Title: GTF2F2, General transcription factor IIF subunit 2 in Bos taurus

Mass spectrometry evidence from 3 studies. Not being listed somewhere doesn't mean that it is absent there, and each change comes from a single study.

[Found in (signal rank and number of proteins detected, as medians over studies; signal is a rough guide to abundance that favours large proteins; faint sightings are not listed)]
- testis: no. 1500 of 4400 (1 study)
- myoblasts: no. 1700 of 4800 (1 study)
- MDBK cells (Bos taurus with Caprine alphaherpesvirus 1): no. 2000 of 3100 (1 study)
- MDBK cells: no. 2100 of 3100 (1 study)

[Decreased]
- primary bovine myoblast lines derived from skeletal muscle and expanded in culture; conventional differentiation medium vs undifferentiated myoblasts in myoblast medium: 1.6x (n=2)